Cricetulus griseus I79_025823 – Golgi SNAP receptor complex member 2

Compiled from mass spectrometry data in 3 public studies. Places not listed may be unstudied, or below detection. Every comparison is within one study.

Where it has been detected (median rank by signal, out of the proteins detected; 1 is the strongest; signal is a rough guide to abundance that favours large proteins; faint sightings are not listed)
  CHO-K1 cells [#1100 of 5000 (2 studies, 670 to 1600)]
  CHO-K1GS cells [#2200 of 4700 (1 study)]

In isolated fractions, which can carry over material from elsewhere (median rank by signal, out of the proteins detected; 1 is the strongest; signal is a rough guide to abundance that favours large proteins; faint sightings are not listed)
  CHO cells, subcellular fractions pooled [#690 of 4600 (1 study)]